# Homo sapiens STAMBPL1 AMSH-like protease

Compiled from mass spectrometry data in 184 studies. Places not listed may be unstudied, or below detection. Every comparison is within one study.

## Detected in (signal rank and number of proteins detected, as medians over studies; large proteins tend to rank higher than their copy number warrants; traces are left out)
• skull bone marrow [no. 540 of 4300 (1 study)]
• vertebra bone marrow [no. 630 of 5400 (1 study)]
• vertebra [no. 1200 of 5700 (1 study)]
• pelvis [no. 1200 of 5400 (1 study)]
• MDA-MB-231-LM2 cells [no. 1400 of 5600 (1 study)]
• iPSC-derived dopaminergic neurons [no. 1800 of 8800 (1 study)]
• pelvis bone marrow [no. 1400 of 5500 (1 study)]
• skull [no. 1600 of 5100 (1 study)]
• HEK293T cells (Homo sapiens with Severe acute respiratory syndrome coronavirus 2) [no. 1700 of 5200 (1 study)]
• MRC-5 cells (Homo sapiens with Simian adenovirus Y25 with Severe acute respiratory syndrome coronavirus 2) [no. 2000 of 5900 (1 study)]
• MRC-5 cells [no. 2000 of 5900 (1 study)]
• HCT-15 cells [no. 2000 of 5400 (1 study)]
• PSN1 cells [no. 2700 of 8900 (1 study)]
• A673 cells [no. 2500 of 6300 (1 study)]
• IMR-90 cells [no. 2800 of 7500 (1 study)]
• occipital cortex [no. 2100 of 3800 (1 study)]
• brain [no. 2100 of 3800 (1 study)]
• OV81.2 cells [no. 2900 of 7200 (1 study)]
• Ramos cells [no. 2800 of 6600 (3 studies, 1700 to 3200)]
• DKFZ-BT66 cells [no. 2600 of 5700 (1 study)]
• HT-29 cells [no. 3300 of 9100 (3 studies, 2900 to 4800)]
• SUM159PT cells [no. 2800 of 6000 (2 studies, 2700 to 2800)]
• Ewing sarcoma cells [no. 3100 of 7300 (1 study)]
• temporal lobe [no. 2200 of 3800 (1 study)]
• MDA-MB-231 cells [no. 2900 of 6000 (16 studies, middle half 2300 to 3800)]
• A549-hACE2 cells (Homo sapiens with Severe acute respiratory syndrome coronavirus 2) [no. 3100 of 6700 (1 study)]
• MD55A3 cells [no. 3400 of 7700 (1 study)]
• blastocyst [no. 2900 of 5800 (1 study)]
• TIG-3 cells [no. 3200 of 6700 (1 study)]
• hESC-derived organoids [no. 3300 of 7200 (1 study)]
• A549-hACE2 cells [no. 3200 of 6700 (1 study)]
• Kasumi-1 cells [no. 2700 of 4500 (1 study)]
• BT-549 cells [no. 2800 of 4800 (1 study)]
• 1321N1 cells [no. 4200 of 11000 (1 study)]
• LM2 cells [no. 3500 of 7400 (1 study)]
• SH-SY5Y cells [no. 4000 of 9400 (3 studies, 2500 to 4700)]
• Jurkat cells [no. 3400 of 6800 (9 studies, middle half 3200 to 3500)]
• lymphoma cell lines [no. 3900 of 9100 (1 study)]
• HEK293T cells [no. 3600 of 7300 (6 studies, 1500 to 6400)]
• MFM223 and MDA-MB-231 cells [no. 3500 of 6900 (1 study)]
• K029A cells [no. 3300 of 6300 (1 study)]
• RKO cells [no. 3600 of 7300 (3 studies, 2700 to 3800)]
• LS1034 cells [no. 3800 of 7900 (1 study)]
• A-498 cells [no. 3700 of 7400 (1 study)]
• temporal cortex [no. 2800 of 4300 (1 study)]
• prefrontal cortex [no. 4000 of 8500 (1 study)]
• MOLT-4 cells [no. 3400 of 6100 (1 study)]
• tonsil [no. 3100 of 5000 (1 study)]
• Panc 10.05 cells [no. 3200 of 5500 (1 study)]
• white matter [no. 3600 of 6900 (1 study)]
• KM12 cells [no. 3600 of 6700 (1 study)]
• NB1 cells [no. 4000 of 8300 (2 studies, 3600 to 4500)]
• T-ALL cells [no. 3100 of 4800 (2 studies, 1300 to 4900)]
• dermal fibroblasts [no. 3500 of 6100 (2 studies, 3100 to 3800)]
• OVCAR-3 cells [no. 4200 of 8700 (2 studies, 3200 to 5100)]
• A549 cells (Homo sapiens with Influenza B virus) [no. 3300 of 5300 (1 study)]
• 2-cell embryo [no. 3500 of 6100 (1 study)]
• SK-N-SH cells (Homo sapiens with Severe acute respiratory syndrome coronavirus 2) [no. 3100 of 4600 (1 study)]
• Flp-In 293 cells [no. 4000 of 7700 (1 study)]
• DU145 cells [no. 3600 of 6000 (1 study)]
• fibroblasts (Homo sapiens with Murine respirovirus) [no. 3900 of 7300 (1 study)]
• HPAC cells [no. 3600 of 6100 (1 study)]
• 22Rv1 cells [no. 3300 of 5100 (1 study)]
• hTERT RPE-1 cells [no. 4100 of 7800 (2 studies, 3800 to 4400)]
• SNU-387 cells [no. 3800 of 6300 (2 studies, 2200 to 5300)]
• Hs 578T cells [no. 3500 of 5500 (1 study)]
• EGI-1 cells [no. 3600 of 5800 (1 study)]
• SW620 cells [no. 4100 of 7200 (2 studies, 3800 to 4300)]
• HEK293 cells [no. 4200 of 7700 (5 studies, 1900 to 5300)]
• A375 cells [no. 3900 of 6500 (8 studies, middle half 3500 to 4100)]
• colorectal tumor [no. 4800 of 10000 (1 study)]
• RC-K8 cells [no. 4200 of 7800 (1 study)]
• SW480 cells [no. 4400 of 8500 (3 studies, 4400 to 6100)]
• KBM-7 cells [no. 4200 of 7500 (1 study)]
• fibroblasts [no. 4100 of 7300 (3 studies, 3900 to 4900)]
• A549 cells [no. 4100 of 7000 (12 studies, middle half 3400 to 4300)]
• U-87 MG cells [no. 4200 of 7400 (1 study)]
• AsPC-1 cells [no. 4000 of 6700 (1 study)]
• DKFZ-BT40 cells [no. 3700 of 5600 (1 study)]
• BJ-5ta cells [no. 4000 of 6400 (1 study)]
• A549-ACE2 cells (Homo sapiens with Severe acute respiratory syndrome coronavirus 2) [no. 4000 of 6300 (1 study)]
• A549-ACE2 cells [no. 3900 of 6000 (2 studies, 3500 to 4300)]
• glioblastoma cells [no. 4200 of 7200 (1 study)]
• germinal vesicle oocytes [no. 3900 of 6000 (1 study)]
• DLD-1 cells [no. 4900 of 9300 (2 studies, 4400 to 5300)]
• SK-N-BE(2) cells [no. 4400 of 7600 (1 study)]
• tumor pericytes [no. 3800 of 5600 (1 study)]
• LS180 cells [no. 5400 of 11000 (1 study)]
• PANC-1 cells [no. 4600 of 7800 (3 studies, 290 to 4600)]
• MCF10A cells [no. 4400 of 7200 (3 studies, 2700 to 5300)]
• SK-MEL-28 cells [no. 5400 of 11000 (1 study)]
• A549-ACE2 cells (Homo sapiens with Severe acute respiratory syndrome-related coronavirus) [no. 4000 of 5700 (1 study)]
• intestinal organoid monolayers (Homo sapiens with microbial community) [no. 4200 of 6300 (1 study)]
• GP2d cells [no. 4100 of 6200 (1 study)]
• soleus muscle [no. 4000 of 5800 (1 study)]
• mesangial cells [no. 4400 of 6800 (1 study)]
• HCT116 cells [no. 5300 of 9900 (2 studies, 4300 to 6300)]
• melanoma cells [no. 4600 of 7400 (1 study)]
• HMC3 cells [no. 4800 of 8200 (1 study)]
• OV231 cells [no. 4500 of 7200 (1 study)]
• cholangiocytes [no. 4700 of 7500 (1 study)]
• U2OS cells [no. 5000 of 8300 (4 studies, 3600 to 5600)]
• CD4+ T cells [no. 4800 of 7700 (2 studies)]
• CD8+ CAR-T cells [no. 4400 of 6400 (1 study)]
• A549 cells (Homo sapiens with Influenza A virus) [no. 5200 of 8800 (2 studies, 4900 to 5400)]
• pancreatic cancer cells [no. 4400 of 6300 (1 study)]
• NALM-6 cells [no. 5000 of 8100 (1 study)]
• Flp-In T-REx 293 cells [no. 5100 of 8300 (1 study)]
• mesenchymal stem cells [no. 4800 of 7500 (1 study)]
• MV4-11 cells [no. 4800 of 7400 (1 study)]
• SNU-C5 cells (Homo sapiens with Escherichia coli) [no. 5400 of 9100 (1 study)]
• fibroblasts (Homo sapiens with Human betaherpesvirus 5) [no. 4800 of 6900 (1 study)]
• SNU-C5 cells [no. 5100 of 8000 (1 study)]
• MDA-MB-468 cells [no. 5400 of 8200 (2 studies, 3700 to 7000)]
• BE(2)-C cells [no. 5200 of 7400 (1 study)]
• HEK293 Flp-In cells [no. 5600 of 8400 (1 study)]
• foreskin fibroblasts [no. 5800 of 8800 (1 study)]
• PC-3 cells [no. 5900 of 9000 (1 study)]
• HT-1080 cells [no. 5700 of 8200 (1 study)]
• T-REx-293 cells [no. 6100 of 8900 (1 study)]
• Huh7 cells [no. 6800 of 11000 (1 study)]
• NCI-H660 cells [no. 6400 of 9500 (1 study)]

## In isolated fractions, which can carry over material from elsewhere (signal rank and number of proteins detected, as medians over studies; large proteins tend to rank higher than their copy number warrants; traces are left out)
• IMR-90 cells, soluble fraction [no. 1600 of 7100 (1 study)]

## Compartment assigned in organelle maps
• cytosol [SGBS preadipocytes, iNeurons]
• nucleus [NCI-H1975 cells]

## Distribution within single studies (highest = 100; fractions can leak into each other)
• autonomic ganglia cancer cell lines 100, large intestine cancer cell lines 79, pancreas cancer cell lines 72, bone cancer cell lines 70, down to ovary cancer cell lines 28
• BT-549 cells 100, HCC1937 cells 68, HCC1954 cells 56, HCC70 cells 45, down to MCF7 cells 27
• MDA-MB-231 cells 100, BT-549 cells 62, MDA-MB-468 cells 33, HCC1937 cells 28, down to HCC2157 cells 15
• HT-29 cells 100, RKO cells 41, induced pluripotent stem cells 29
• PEER cells 100, P12-ICHIKAWA cells 84, KOPN-8 cells 74, BE-13 cells 73, down to REH cells 12
• HuH-6 cells 100, HLF cells 75, HepG2 cells 74, SNU-182 cells 52, down to Hep3B cells 28
• Panc 10.05 cells 100, HPAC cells 86, AsPC-1 cells 69, PANC-1 cells 22, down to SW1990 cells 11
• Huh-6 cells 100, HLF cells 75, HepG2 cells 74, PH5CH-LTm cells 63, down to Hep3B cells 28

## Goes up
• human A549-ACE2 cells | DZNep vs vehicle, SARS-CoV-2 infected | quantified only in SARS-CoV-2 DZNep (n=4)
• cultured human cells | FBL knockdown vs scrambled control, 48 h | 1.3× (n=3)
• cultured human cells | FBL knockdown vs scrambled control, 96 h | 1.5× (n=3)
• human EW-1 Ewing sarcoma cells with doxycycline-inducible EWSR1-FLI1 shRNA | doxycycline-induced EWSR1-FLI1 knockdown vs untreated | 1.6× (n=3)
• human EW-7 Ewing sarcoma cells with doxycycline-inducible EWSR1-FLI1 shRNA | doxycycline-induced EWSR1-FLI1 knockdown vs untreated | 2.6× (n=3)
• human hiPSC-derived Ngn2-induced neurons vs human hiPSCs | Ngn2-induced neurons (18 days) vs hiPSCs | 5.1× (n=2)
• H9 human embryonic stem cells differentiating into induced neurons by NGN2 induction | day 1 vs day 0 of neuronal differentiation | 1.5× (n=2)
• H9 human embryonic stem cells differentiating into induced neurons by NGN2 induction | day 2 vs day 0 of neuronal differentiation | 1.5× (n=2)
• H9 human embryonic stem cells differentiating into induced neurons by NGN2 induction | day 4 vs day 0 of neuronal differentiation | 1.8× (n=2)
• H9 human embryonic stem cells differentiating into induced neurons by NGN2 induction | day 6 vs day 0 of neuronal differentiation | 1.4× (n=2)
• H9 human embryonic stem cells differentiating into induced neurons by NGN2 induction | day 8 vs day 0 of neuronal differentiation | 1.5× (n=2)
• human iPSC-derived cells carrying doxycycline-inducible NGN2, cultured feeder-free | day 14 of neuronal induction vs undifferentiated iPSCs | 2.3× (n=3)
• human KOLF2.1J iPSCs differentiated into neurons in culture | day 14 of neuronal differentiation vs undifferentiated iPSCs | 1.7× (n=5)
• human KOLF2.1J iPSCs differentiated into neurons in culture | day 21 of neuronal differentiation vs undifferentiated iPSCs | 2.3× (n=5)
• human KOLF2.1J iPSCs differentiated into neurons in culture | day 28 of neuronal differentiation vs undifferentiated iPSCs | 2.9× (n=5)
• human Ff-I01 iPSCs differentiated into hepatocyte-like cells in 2D culture | day 13 of differentiation vs day 0 iPSCs | 4.3× (n=3)
• human Ff-I01 iPSCs differentiated into hepatocyte-like cells in 2D culture | day 21 of differentiation vs day 0 iPSCs | 2.6× (n=3)
• human JMSU1 bladder cancer cells | erdafitinib-resistant vs parental | 2.4× (n=3)
• human K029A melanoma cells | chronic BRAF-inhibitor resistant vs parental, both DMSO-treated | 2.6× (n=3)
• human MCF-7 breast cancer cells | FGF2 (24 h) vs control | quantified only in FGF2 24 h (n=3)
• human MCF-7 breast cancer cells | FGF4 (24 h) vs control | quantified only in FGF4 24 h (n=3)
• human PaTu-8902 pancreatic cancer cells | 5 uM brequinar (7 days) vs DMSO | 1.4× (n=3)
• in vitro differentiated human SGBS adipocytes | 10 µM TCBPS vs DMSO (8 days) | 1.6× (n=4)
• human SK-ES-1 Ewing sarcoma cells with doxycycline-inducible EWSR1-FLI1 shRNA | doxycycline-induced EWSR1-FLI1 knockdown vs untreated | 1.5× (n=3)
• human SW620 colorectal adenocarcinoma cells vs human SW480 colorectal adenocarcinoma cells | SW620 vs SW480 cells | 1.5× (n=3)

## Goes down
• human A431 epidermoid carcinoma cells | gefitinib (48 h) vs untreated, both with control siRNA | 1.4× (n=3)
• embryoid bodies differentiated from human hi12 iPSCs vs human hi12 induced pluripotent stem cells | embryoid bodies vs iPSCs | 1.7× (n=3)
• human HCT116 cells with auxin-inducible degron-tagged UPF1 | auxin-induced UPF1 depletion (15 h) vs DMSO | 2.1× (n=5)
• human HCT116 cells | indisulam (24 h) vs DMSO | 3.8× (n=6)
• human induced pluripotent stem cells 201B7 vs human dermal fibroblasts HDF1388 in culture | iPSC 201B7 vs parental dermal fibroblasts | 3× (n=3)
• human iPSC-derived (KOLF2.1J) neurons differentiated for 21 days | HSV-1 (MOI 1, 5 days) vs mock infection | 1.5× (n=3)
• human LX-2 hepatic stellate cell line lysates | TGF-β1 vs untreated | 2× (n=6)
• human MDA-MB-231 breast cancer cells | palbociclib (7 days) vs DMSO, in serum-containing medium | 1.5× (n=2)
• human MDA-MB-231 breast cancer cells | palbociclib (7 days) vs DMSO, serum-free medium for the last 24 h | 1.4× (n=3)
• human PANC-1 pancreatic cancer cells | RMC-7977 (168 h) vs DMSO | 1.5× (n=3)
• human RD-ES Ewing sarcoma cells with doxycycline-inducible EWSR1-FLI1 shRNA | doxycycline-induced EWSR1-FLI1 knockdown vs untreated | 2× (n=3)
• human WI-38 fibroblast cells | aging vs control | 1.7×

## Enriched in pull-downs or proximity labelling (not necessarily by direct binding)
• streptavidin pull-downs from human 16HBE bronchial epithelial cells | CAR-BirA BioID vs control construct | quantified only in CAR-BirA (n=4)
• streptavidin pull-downs from human cells expressing miniTurbo-OPTN-GFP | biotin labeling vs no biotin, both after bafilomycin A1 pretreatment | 8.8× (n=4)
• streptavidin pull-downs of biotinylated proteins from human HCT116 cells expressing endogenous miniTurbo fusions | TOM20-miniTurbo BioID vs CPT1A-miniTurbo BioID control | 3.2× (n=2)
• streptavidin pull-downs of biotinylated proteins from human HEK293 DPP9 knockout Flp-In T-REx cells | HA-miniTurboID-DPP9 pull-down vs DPP9 knockout cells without bait | quantified only in mTB-DPP9 bait (n=3)
• streptavidin pull-downs of biotinylated proteins from human HEK293 DPP9 knockout Flp-In T-REx cells | HA-miniTurboID-DPP9 S730A pull-down vs cells without bait, both with thapsigargin | quantified only in mTB-DPP9 S730A bait (n=2)
• streptavidin pull-downs of biotinylated proteins from human Jurkat T cells | Kv1.3-TurboID fusion pull-down vs non-TurboID control pull-down | quantified only in Kv1.3-TurboID (n=3)
• streptavidin pull-downs of biotinylated proteins from human U87-MG cells expressing doxycycline-induced MX2 constructs with TurboID | MX2-TurboID fusion vs TurboID released from MX2 (T2A control), no interferon | 2.2× (n=4)
• streptavidin pull-downs of biotinylated proteins from human U87-MG cells expressing doxycycline-induced MX2 constructs with TurboID | MX2-TurboID fusion vs TurboID released from MX2 (T2A control), both infected with HSV-1 | 2.9× (n=4)

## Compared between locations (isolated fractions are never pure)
• Homo sapiens CD4+ T cells | nucleus vs cytosol, resting cells | 3.1× lower (n=3)
• Homo sapiens CD4+ T cells | membrane/organelle fraction vs cytosol, resting cells | 1.8× lower (n=3)
• Homo sapiens | HCT116 vs HCT15 cells, both with BSA vehicle | 3.9× lower (n=6)
• Homo sapiens | HepG2 cells vs PH5CH hepatocytes | 1.7× higher (n=3)
• Homo sapiens | HT-29 cells vs iPSCs | 3.5× higher (n=3)

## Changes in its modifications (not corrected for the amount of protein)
• S242 phosphorylation (Q96FJ0): human cardiac myocytes (HCM) in culture | 10% serum (10 min) vs untreated | 1.6× lower (n=4)
• S242 phosphorylation (Q96FJ0): human HaCaT cells | 10% serum (10 min) vs untreated | 1.7× lower (n=4)
• S242 phosphorylation (Q96FJ0): human PANC-1 pancreatic carcinoma cells | vvDD-IL2 vaccinia virus infection vs mock | 1.4× lower (n=4)
• S242 phosphorylation (Q96FJ0): human retinal pigment epithelial cells | USP7 inhibitor (2 h) vs untreated | 1.4× lower (n=3)
• S242 phosphorylation (Q96FJ0): human retinal pigment epithelial cells | USP7 inhibitor (4 h) vs untreated | 1.5× lower (n=2)
• S242 phosphorylation (Q96FJ0): human retinal pigment epithelial cells | okadaic acid vs untreated | 1.6× lower (n=3)
• S242 phosphorylation (Q96FJ0): differentiated human SGBS adipocytes at day 12 vs human SGBS preadipocytes | differentiated adipocytes (solvent) vs preadipocytes | 3.7× higher (n=4)
• S242 phosphorylation (Q96FJ0): human SU-DHL-4 cells | additional 10% serum (10 min) vs untreated | 1.5× lower (n=4)
• S242 phosphorylation (Q96FJ0): human SW837 colorectal cancer cells | MRTX1257 (72 h) vs DMSO | 1.4× lower (n=4)
• S25 phosphorylation (Q96FJ0): human DLD-1 cells | 10% serum (10 min) vs untreated | 2.7× higher (n=4)
• Y238 phosphotyrosine (Q96FJ0): human TMD8 lymphoma cells expressing BTK | pirtobrutinib vs DMSO in BTK L528W cells | 1.4× lower (n=3)